== OFUT35 O-fucosyltransferase 35, Arabidopsis thaliana ==

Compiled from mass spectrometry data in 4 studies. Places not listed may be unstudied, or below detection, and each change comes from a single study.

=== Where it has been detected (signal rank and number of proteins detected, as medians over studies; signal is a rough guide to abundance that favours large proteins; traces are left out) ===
  seedling — #3700 of 5800 (1 study)
  whole plant — #5500 of 10000 (1 study)

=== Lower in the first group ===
  imbibed (48 h) vs after-ripened seeds, monosomal fraction, in seeds of Arabidopsis thaliana accession Cvi-0: 4.3x (n=3)

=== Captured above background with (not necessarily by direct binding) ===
  TurboID-ROP6 pull-down vs TurboID-YFP alone, both mock-treated, in streptavidin pull-downs from 7-day-old Arabidopsis thaliana seedlings expressing TurboID-Venus-ROP6 vs streptavidin pull-downs from 7-day-old Arabidopsis thaliana seedlings expressing TurboID-YFP: 7x (n=3)